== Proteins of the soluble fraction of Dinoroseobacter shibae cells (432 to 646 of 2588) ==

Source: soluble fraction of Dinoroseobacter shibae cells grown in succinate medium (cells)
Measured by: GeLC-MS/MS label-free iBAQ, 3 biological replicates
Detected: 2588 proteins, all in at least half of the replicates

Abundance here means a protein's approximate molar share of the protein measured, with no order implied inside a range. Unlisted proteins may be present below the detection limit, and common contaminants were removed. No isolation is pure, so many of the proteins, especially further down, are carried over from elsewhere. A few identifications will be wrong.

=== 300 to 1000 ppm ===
Acyl carrier protein (acpP) [A8LQQ0]; Alanine racemase (alr) [A8LRT3]; Argininosuccinate lyase (argH) [A8LL46]; ATP synthase subunit b 3 (atpF3) [A8LKH7]; Phosphopantetheine adenylyltransferase (coaD) [A8LME1]; 4-hydroxy-tetrahydrodipicolinate reductase (dapB) [A8LL24]; ATP-dependent protease La (LON) domain protein[Dinoroseobacter shibae DFL-12 DSM 16493] (Dshi_0034); exodeoxyribonuclease III[Dinoroseobacter shibae DFL-12 DSM 16493] (Dshi_0036); aminotransferase class I and II[Dinoroseobacter shibae DFL-12 DSM 16493] (Dshi_0060); dehydrogenase/reductase[Dinoroseobacter shibae DFL-12 DSM 16493] (Dshi_0066); TRAP dicarboxylate transporter- DctP subunit[Dinoroseobacter shibae DFL-12 DSM 16493] (Dshi_0116); methionine aminopeptidase, type I[Dinoroseobacter shibae DFL-12 DSM 16493] (Dshi_0117).
molybdenum cofactor biosynthesis protein MogA[Dinoroseobacter shibae DFL-12 DSM 16493] (Dshi_0119); folylpolyglutamate synthase[Dinoroseobacter shibae DFL-12 DSM 16493] (Dshi_0132); aminotransferase class I and II[Dinoroseobacter shibae DFL-12 DSM 16493] (Dshi_0178); peptide deformylase[Dinoroseobacter shibae DFL-12 DSM 16493] (Dshi_0179); pyridoxine 5-phosphate synthase[Dinoroseobacter shibae DFL-12 DSM 16493] (Dshi_0196); YtoQ family protein (Dshi_0238); ATP12 chaperone protein[Dinoroseobacter shibae DFL-12 DSM 16493] (Dshi_0317); MOSC domain protein[Dinoroseobacter shibae DFL-12 DSM 16493] (Dshi_0327); peptidase M16 protein[Dinoroseobacter shibae DFL-12 DSM 16493] (Dshi_0361); carbohydrate kinase FGGY[Dinoroseobacter shibae DFL-12 DSM 16493] (Dshi_0537); oxidoreductase[Dinoroseobacter shibae DFL-12 DSM 16493] (Dshi_0539); ABC-type sugar / sn-glycerol 3-phosphate[Dinoroseobacter shibae DFL-12 DSM 16493] (Dshi_0547).
Imelysin-like domain-containing protein (Dshi_0565); hemin transport protein hmuS[Dinoroseobacter shibae DFL-12 DSM 16493] (Dshi_0574); MORN repeat-containing protein[Dinoroseobacter shibae DFL-12 DSM 16493] (Dshi_0600); glutamine-dependent NAD(+) synthetase[Dinoroseobacter shibae DFL-12 DSM 16493] (Dshi_0601); orotidine 5-phosphate decarboxylase[Dinoroseobacter shibae DFL-12 DSM 16493] (Dshi_0615); 3-oxoacyl-[acyl-carrier-protein] reductase[Dinoroseobacter shibae DFL-12 DSM 16493] (Dshi_0620); Nucleoid-associated protein Dshi_0649 (Dshi_0649); ABC peptide transporter[Dinoroseobacter shibae DFL-12 DSM 16493] (Dshi_0655); oxygen-independent coproporphyrinogen III[Dinoroseobacter shibae DFL-12 DSM 16493] (Dshi_0659); transcriptional regulator[Dinoroseobacter shibae DFL-12 DSM 16493] (Dshi_0660); cytochrome c oxidase[Dinoroseobacter shibae DFL-12 DSM 16493] (Dshi_0662); phosphoribosylaminoimidazole carboxylase[Dinoroseobacter shibae DFL-12 DSM 16493] (Dshi_0680).
methylmalonyl-CoA mutase, large subunit[Dinoroseobacter shibae DFL-12 DSM 16493] (Dshi_0726); polyphosphate kinase[Dinoroseobacter shibae DFL-12 DSM 16493] (Dshi_0740); DNA topoisomerase IV, B subunit[Dinoroseobacter shibae DFL-12 DSM 16493] (Dshi_0749); transcriptional regulator[Dinoroseobacter shibae DFL-12 DSM 16493] (Dshi_0765); sterol-binding domain protein[Dinoroseobacter shibae DFL-12 DSM 16493] (Dshi_0781); 4Fe-4S ferredoxin iron-sulfur binding domain[Dinoroseobacter shibae DFL-12 DSM 16493] (Dshi_0785); transcriptional regulator[Dinoroseobacter shibae DFL-12 DSM 16493] (Dshi_0786); protein of unknown function DUF541[Dinoroseobacter shibae DFL-12 DSM 16493] (Dshi_0791); imidazole glycerol phosphate synthase[Dinoroseobacter shibae DFL-12 DSM 16493] (Dshi_0795); alpha/beta hydrolase fold protein[Dinoroseobacter shibae DFL-12 DSM 16493] (Dshi_0820); hydratase/decarboxylase[Dinoroseobacter shibae DFL-12 DSM 16493] (Dshi_0880); alanine racemase domain protein[Dinoroseobacter shibae DFL-12 DSM 16493] (Dshi_0889).
peptidoglycan-binding domain 1 protein[Dinoroseobacter shibae DFL-12 DSM 16493] (Dshi_0894); thiamine-phosphate diphosphorylase[Dinoroseobacter shibae DFL-12 DSM 16493] (Dshi_0911); glycine oxidase ThiO[Dinoroseobacter shibae DFL-12 DSM 16493] (Dshi_0914); serine-type D-Ala-D-Ala carboxypeptidase[Dinoroseobacter shibae DFL-12 DSM 16493] (Dshi_0923); sporulation domain protein[Dinoroseobacter shibae DFL-12 DSM 16493] (Dshi_0924); PhoH family protein[Dinoroseobacter shibae DFL-12 DSM 16493] (Dshi_1016); phosphoribosylanthranilate isomerase[Dinoroseobacter shibae DFL-12 DSM 16493] (Dshi_1029); Lipoprotein (Dshi_1068); phosphoribosylformylglycinamidine synthase[Dinoroseobacter shibae DFL-12 DSM 16493] (Dshi_1077); Transmembrane protein (Dshi_1084); TRAP transporter solute receptor[Dinoroseobacter shibae DFL-12 DSM 16493] (Dshi_1087); holliday junction DNA helicase RuvB[Dinoroseobacter shibae DFL-12 DSM 16493] (Dshi_1105).
peptidoglycan-associated lipoprotein[Dinoroseobacter shibae DFL-12 DSM 16493] (Dshi_1112); OmpA/MotB domain protein[Dinoroseobacter shibae DFL-12 DSM 16493] (Dshi_1128); putative signal transduction histidine kinase[Dinoroseobacter shibae DFL-12 DSM 16493] (Dshi_1135); translation initiation factor IF-3[Dinoroseobacter shibae DFL-12 DSM 16493] (Dshi_1149); alkyl hydroperoxide reductase/ Thiol specific[Dinoroseobacter shibae DFL-12 DSM 16493] (Dshi_1178); SurA domain protein[Dinoroseobacter shibae DFL-12 DSM 16493] (Dshi_1187); cytochrome P450[Dinoroseobacter shibae DFL-12 DSM 16493] (Dshi_1193); 2-dehydropantoate 2-reductase[Dinoroseobacter shibae DFL-12 DSM 16493] (Dshi_1216); aminopeptidase N[Dinoroseobacter shibae DFL-12 DSM 16493] (Dshi_1223); short-chain dehydrogenase/reductase SDR[Dinoroseobacter shibae DFL-12 DSM 16493] (Dshi_1258); amidohydrolase[Dinoroseobacter shibae DFL-12 DSM 16493] (Dshi_1288); beta-lactamase domain protein[Dinoroseobacter shibae DFL-12 DSM 16493] (Dshi_1332).
amidase[Dinoroseobacter shibae DFL-12 DSM 16493] (Dshi_1367); dihydropyrimidinase[Dinoroseobacter shibae DFL-12 DSM 16493] (Dshi_1370); acetyl-CoA carboxylase[Dinoroseobacter shibae DFL-12 DSM 16493] (Dshi_1396); acetate--CoA ligase[Dinoroseobacter shibae DFL-12 DSM 16493] (Dshi_1399); DNA gyrase, A subunit[Dinoroseobacter shibae DFL-12 DSM 16493] (Dshi_1476); Lipoprotein (Dshi_1483); carboxypeptidase Taq[Dinoroseobacter shibae DFL-12 DSM 16493] (Dshi_1511); gamma-class carbonic anhydrase family protein[Dinoroseobacter shibae DFL-12 DSM 16493] (Dshi_1530); periplasmic binding protein[Dinoroseobacter shibae DFL-12 DSM 16493] (Dshi_1533); PNPLA domain-containing protein (Dshi_1543); 3-oxo-tetronate kinase (Dshi_1552); putative isomerase[Dinoroseobacter shibae DFL-12 DSM 16493] (Dshi_1554).
Uncharacterized protein (Dshi_1558); CinA-like protein[Dinoroseobacter shibae DFL-12 DSM 16493] (Dshi_1579); putative enoyl-CoA hydratase[Dinoroseobacter shibae DFL-12 DSM 16493] (Dshi_1604); cysteine desulfurase[Dinoroseobacter shibae DFL-12 DSM 16493] (Dshi_1623); putative flavohemoglobin[Dinoroseobacter shibae DFL-12 DSM 16493] (Dshi_1666); putative Thioesterase/thiol ester[Dinoroseobacter shibae DFL-12 DSM 16493] (Dshi_1681); glyceraldehyde-3-phosphate dehydrogenase[Dinoroseobacter shibae DFL-12 DSM 16493] (Dshi_1740); glyceraldehyde-3-phosphate dehydrogenase 1[Dinoroseobacter shibae DFL-12 DSM 16493] (Dshi_1742); 3-hydroxyisobutyrate dehydrogenase[Dinoroseobacter shibae DFL-12 DSM 16493] (Dshi_1752); enoyl-CoA hydratase[Dinoroseobacter shibae DFL-12 DSM 16493] (Dshi_1753); acetolactate synthase isozyme 3 large subunit[Dinoroseobacter shibae DFL-12 DSM 16493] (Dshi_1779); acetolactate synthase isozyme 3 small subunit[Dinoroseobacter shibae DFL-12 DSM 16493] (Dshi_1781).
xanthine phosphoribosyltransferase[Dinoroseobacter shibae DFL-12 DSM 16493] (Dshi_1793); aminotransferase[Dinoroseobacter shibae DFL-12 DSM 16493] (Dshi_1794); Glucosyl-3-phosphoglycerate synthase (Dshi_1821); aconitate hydratase 1[Dinoroseobacter shibae DFL-12 DSM 16493] (Dshi_1851); preprotein translocase subunit[Dinoroseobacter shibae DFL-12 DSM 16493] (Dshi_1860); Uncharacterized protein (Dshi_1928); isoleucyl-tRNA synthetase[Dinoroseobacter shibae DFL-12 DSM 16493] (Dshi_1933); Sulfotransferase domain-containing protein (Dshi_1950); putative hydrolase[Dinoroseobacter shibae DFL-12 DSM 16493] (Dshi_1953); D-xylose-binding periplasmic protein xylF[Dinoroseobacter shibae DFL-12 DSM 16493] (Dshi_2000); phosphorylase family 2[Dinoroseobacter shibae DFL-12 DSM 16493] (Dshi_2068); FAD-linked oxidase[Dinoroseobacter shibae DFL-12 DSM 16493] (Dshi_2076).
carbon monoxide dehydrogenase large chain[Dinoroseobacter shibae DFL-12 DSM 16493] (Dshi_2086); putative histidinol aminotransferase[Dinoroseobacter shibae DFL-12 DSM 16493] (Dshi_2088); CAF17 C-terminal domain-containing protein (Dshi_2092); D-serine dehydratase-like domain-containing protein (Dshi_2109); lysyl-tRNA synthetase[Dinoroseobacter shibae DFL-12 DSM 16493] (Dshi_2206); putative cold-shock DNA-binding domain protein[Dinoroseobacter shibae DFL-12 DSM 16493] (Dshi_2219); glutamine synthetase family protein[Dinoroseobacter shibae DFL-12 DSM 16493] (Dshi_2226); putative polyhydroxyalkanoate depolymerase[Dinoroseobacter shibae DFL-12 DSM 16493] (Dshi_2234); 6,7-dimethyl-8-ribityllumazine synthase[Dinoroseobacter shibae DFL-12 DSM 16493] (Dshi_2250); riboflavin synthase, alpha subunit[Dinoroseobacter shibae DFL-12 DSM 16493] (Dshi_2252); putative polysaccharide export protein[Dinoroseobacter shibae DFL-12 DSM 16493] (Dshi_2254); putative periplasmic binding protein[Dinoroseobacter shibae DFL-12 DSM 16493] (Dshi_2325).
dihydroorotase[Dinoroseobacter shibae DFL-12 DSM 16493] (Dshi_2371); putative transcriptional regulator[Dinoroseobacter shibae DFL-12 DSM 16493] (Dshi_2389); conserved hypothetical protein[Dinoroseobacter shibae DFL-12 DSM 16493] (Dshi_2414); NADP-dependent fatty aldehyde dehydrogenase[Dinoroseobacter shibae DFL-12 DSM 16493] (Dshi_2442); Putative NAD(P)H nitroreductase (Dshi_2627); putative carbon monoxide dehydrogenase[Dinoroseobacter shibae DFL-12 DSM 16493] (Dshi_2661); Leucine-binding protein domain-containing protein (Dshi_2664); two component transcriptional regulator[Dinoroseobacter shibae DFL-12 DSM 16493] (Dshi_2674); ABC transporter[Dinoroseobacter shibae DFL-12 DSM 16493] (Dshi_2678); (S)-2-haloacid dehalogenase[Dinoroseobacter shibae DFL-12 DSM 16493] (Dshi_2700); Protein HflK[Dinoroseobacter shibae DFL-12 DSM 16493] (Dshi_2736); Lipoprotein (Dshi_2780).
UPF0173 metal-dependent hydrolase Dshi_2788 (Dshi_2788) [A8LJ26]; sulfide dehydrogenase [flavocytochrome c][Dinoroseobacter shibae DFL-12 DSM 16493] (Dshi_2799); putative sulfur oxidation protein[Dinoroseobacter shibae DFL-12 DSM 16493] (Dshi_2806); glutathione synthetase[Dinoroseobacter shibae DFL-12 DSM 16493] (Dshi_2829); putative lipoprotein[Dinoroseobacter shibae DFL-12 DSM 16493] (Dshi_2842); alcohol dehydrogenase[Dinoroseobacter shibae DFL-12 DSM 16493] (Dshi_2853); Polysaccharide pyruvyl transferase domain-containing protein (Dshi_2864); putative thiol ester dehydrase/isomerase[Dinoroseobacter shibae DFL-12 DSM 16493] (Dshi_2871); 2-oxoglutarate dehydrogenase E1 component[Dinoroseobacter shibae DFL-12 DSM 16493] (Dshi_2883); short chain dehydrogenase/reductase[Dinoroseobacter shibae DFL-12 DSM 16493] (Dshi_2891); AAA+ ATPase domain-containing protein (Dshi_2906); putative Haloacid dehalogenase-like hydrolase[Dinoroseobacter shibae DFL-12 DSM 16493] (Dshi_2925).
arogenate dehydrogenase[Dinoroseobacter shibae DFL-12 DSM 16493] (Dshi_2945); TRAP transporter - DctP subunit[Dinoroseobacter shibae DFL-12 DSM 16493] (Dshi_3003); ABC transporter related[Dinoroseobacter shibae DFL-12 DSM 16493] (Dshi_3011); Hydroxypyruvate reductase[Dinoroseobacter shibae DFL-12 DSM 16493] (Dshi_3046); diaminopimelate decarboxylase[Dinoroseobacter shibae DFL-12 DSM 16493] (Dshi_3059); octaprenyl-diphosphate synthase[Dinoroseobacter shibae DFL-12 DSM 16493] (Dshi_3072); sugar ABC transporter[Dinoroseobacter shibae DFL-12 DSM 16493] (Dshi_3127); DUF306 domain-containing protein (Dshi_3147); DUF2848 domain-containing protein (Dshi_3156); cytochrome c-type protein NapB[Dinoroseobacter shibae DFL-12 DSM 16493] (Dshi_3162); CRISPR-associated protein[Dinoroseobacter shibae DFL-12 DSM 16493] (Dshi_3217); leucine aminopeptidase[Dinoroseobacter shibae DFL-12 DSM 16493] (Dshi_3234).
Nitrogen regulatory protein P-II (Dshi_3238); protein of unknown function DUF404[Dinoroseobacter shibae DFL-12 DSM 16493] (Dshi_3242); geranyltranstransferase[Dinoroseobacter shibae DFL-12 DSM 16493] (Dshi_3295); transcriptional regulator[Dinoroseobacter shibae DFL-12 DSM 16493] (Dshi_3300); patatin-like phospholipase[Dinoroseobacter shibae DFL-12 DSM 16493] (Dshi_3310); PEP-CTERM protein-sorting domain-containing protein (Dshi_3312); Invasion associated locus B family protein (Dshi_3314); YCII-related domain protein[Dinoroseobacter shibae DFL-12 DSM 16493] (Dshi_3413); heat-inducible transcription repressor HrcA[Dinoroseobacter shibae DFL-12 DSM 16493] (Dshi_3464); 2-desacetyl-2-hydroxyethyl[Dinoroseobacter shibae DFL-12 DSM 16493] (Dshi_3516); bacteriachlorophyllide reductase iron protein[Dinoroseobacter shibae DFL-12 DSM 16493] (Dshi_3518); acetyl-coenzyme A synthetase[Dinoroseobacter shibae DFL-12 DSM 16493] (Dshi_3553).
adenylate kinase[Dinoroseobacter shibae DFL-12 DSM 16493] (Dshi_3554); sodium/solute symporter family protein[Dinoroseobacter shibae DFL-12 DSM 16493] (Dshi_3556); arginine biosynthesis bifunctional protein ArgJ[Dinoroseobacter shibae DFL-12 DSM 16493] (Dshi_3565); arabinose-5-phosphate isomerase[Dinoroseobacter shibae DFL-12 DSM 16493] (Dshi_3588); ubiquinone dependent NADH dehydrogenase[Dinoroseobacter shibae DFL-12 DSM 16493] (Dshi_3590); replication protein A[Dinoroseobacter shibae DFL-12 DSM 16493] (Dshi_3745); acetolactate synthase[Dinoroseobacter shibae DFL-12 DSM 16493] (Dshi_3840); Polysaccharide pyruvyl transferase domain-containing protein (Dshi_3863); sulfotransferase[Dinoroseobacter shibae DFL-12 DSM 16493] (Dshi_3864); UDP-glucose 4-epimerase[Dinoroseobacter shibae DFL-12 DSM 16493] (Dshi_3868); Host attachment protein (Dshi_3917); homocysteine S-methyltransferase[Dinoroseobacter shibae DFL-12 DSM 16493] (Dshi_3928).
replication protein A[Dinoroseobacter shibae DFL-12 DSM 16493] (Dshi_4023); DsbA oxidoreductase[Dinoroseobacter shibae DFL-12 DSM 16493] (Dshi_4063); replication protein A[Dinoroseobacter shibae DFL-12 DSM 16493] (Dshi_4104); dTDP-4-dehydrorhamnose reductase[Dinoroseobacter shibae DFL-12 DSM 16493] (Dshi_4117); Sulfotransferase family protein (Dshi_4150); NMT1/THI5 like domain protein[Dinoroseobacter shibae DFL-12 DSM 16493] (Dshi_4165); ferritin Dps family protein[Dinoroseobacter shibae DFL-12 DSM 16493] (Dshi_4223); Beta-ketoacyl-[acyl-carrier-protein] synthase III (fabH) [A8LLT4]; 3-hydroxyacyl-[acyl-carrier-protein] dehydratase FabZ (fabZ) [A8LK44]; Bifunctional protein FolD (folD) [A8LIR3]; Glutamate--tRNA ligase 1 (gltX1) [A8LMK2]; Glutamate--tRNA ligase 2 (gltX2) [A8LIP0].
Glycine--tRNA ligase beta subunit (glyS) [A8LS45]; Isopentenyl-diphosphate Delta-isomerase (idi) [A8LQ20]; Integration host factor subunit alpha (ihfA) [A8LLT5]; Translation initiation factor IF-1 (infA) [A8LS17]; Homoserine O-acetyltransferase (metAA) [A8LKX1]; GTP 3',8-cyclase (moaA) [A8LIR8]; Cyclic pyranopterin monophosphate synthase (moaC) [A8LMJ8]; UDP-N-acetylglucosamine 1-carboxyvinyltransferase (murA) [A8LS12]; Glutamate racemase (murI) [A8LMF7]; GTPase Obg (obg) [A8LK09]; Phenylalanine--tRNA ligase alpha subunit (pheS) [A8LLH4]; CTP synthase (pyrG) [A8LIN6].
Large ribosomal subunit protein uL2 (rplB) [A8LM57]; Large ribosomal subunit protein bL17 (rplQ) [A8LM82]; Large ribosomal subunit protein uL23 (rplW) [A8LM50]; Large ribosomal subunit protein uL24 (rplX) [A8LM68]; Large ribosomal subunit protein bL28 (rpmB) [A8LHY2]; Large ribosomal subunit protein bL35 (rpmI) [A8LLG9]; DNA-directed RNA polymerase subunit omega (rpoZ) [A8LLD2]; Sugar fermentation stimulation protein homolog (sfsA) [A8LKM4]; 5'-nucleotidase SurE (surE) [A8LQK5]; Threonine--tRNA ligase (thrS) [A8LQX9]; Urease subunit alpha (ureC) [A8LRS0].